Title: Danio rerio bag3 – BCL2-associated athanogene 3 [F1Q9J0]

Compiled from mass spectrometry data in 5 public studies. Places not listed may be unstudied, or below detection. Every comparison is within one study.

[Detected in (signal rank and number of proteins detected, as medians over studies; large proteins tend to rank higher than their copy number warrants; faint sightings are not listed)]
  ventricle: no. 980 of 5000 (1 study)
  atrium: no. 1200 of 5300 (1 study)
  larval trunk: no. 1500 of 5700 (1 study)
  heart: no. 800 of 1200 (1 study)
  liver: no. 1700 of 5200 (1 study)
  PAC2 cells: no. 2300 of 6400 (1 study)